# MRP13 Small ribosomal subunit protein mS27, Saccharomyces cerevisiae

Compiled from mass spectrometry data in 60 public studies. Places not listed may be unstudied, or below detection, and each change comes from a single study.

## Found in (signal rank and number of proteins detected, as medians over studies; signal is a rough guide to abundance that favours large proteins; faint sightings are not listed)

• cultured cells  no. 1700 of 3600 (48 studies, middle half 1400 to 2000)
• colonies  no. 1400 of 2500 (1 study)
• meiotic cells  no. 1600 of 2600 (1 study)

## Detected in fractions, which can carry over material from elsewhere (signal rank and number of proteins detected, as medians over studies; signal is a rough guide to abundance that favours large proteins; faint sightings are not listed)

• cultured cells, mitochondria  no. 220 of 2000 (6 studies, 130 to 530)
• cultured cells, nucleus  no. 560 of 3400 (1 study)
• cultured cells, vacuoles  no. 500 of 2100 (1 study)
• cultured cells, 3,000 g pellet  no. 860 of 3900 (1 study)
• cultured cells, 1,000 g pellet  no. 940 of 3900 (1 study)

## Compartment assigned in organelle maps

• mitochondrion  yeast cells

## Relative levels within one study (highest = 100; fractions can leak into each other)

• fractions of cultured cells: 3,000 g pellet 100, 1,000 g pellet 79, cytosol 63, 6,000 g pellet 38

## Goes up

• Saccharomyces cerevisiae W303-derived yeast cells; atg13 deletion vs wild type, both under nitrogen starvation: 1.6× (n=3)
• Saccharomyces cerevisiae cells; ethanol vs glucose as carbon source, wild type: 2.8× (n=4)

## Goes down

• Saccharomyces cerevisiae chemostat cultures at dilution rate 0.2 per hour; nitrogen limitation (C/N 50) vs carbon limitation: 1.7× (n=2)
• Saccharomyces cerevisiae chemostat cultures at dilution rate 0.2 per hour; nitrogen limitation (C/N 115) vs carbon limitation: 2.2× (n=2)
• whole-cell extracts of Saccharomyces cerevisiae cells sorted by replicative age; replicatively aged vs young cells, both under caloric restriction: 5.4× (n=3)
• diploid SK1 budding yeast cells; 10 h vs 0 h in sporulation medium: 1.7× (n=3)
• haploid Saccharomyces cerevisiae cells grown in SCD medium; prior heat shock vs no heat shock, 1 h glucose starvation: 1.9× (n=4)
• haploid Saccharomyces cerevisiae cells grown in SCD medium; prior heat shock vs no heat shock, 20 h glucose starvation: 1.5× (n=4)
• haploid Saccharomyces cerevisiae cells grown in SCD medium; prior heat shock vs no heat shock, 1 h glucose starvation with antimycin A: 1.5× (n=4)

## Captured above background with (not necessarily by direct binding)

• anti-FLAG pull-downs from Saccharomyces cerevisiae cells; FLAG-tagged Jlp2 pull-down vs HA-tagged Jlp2 control: 10× (n=4)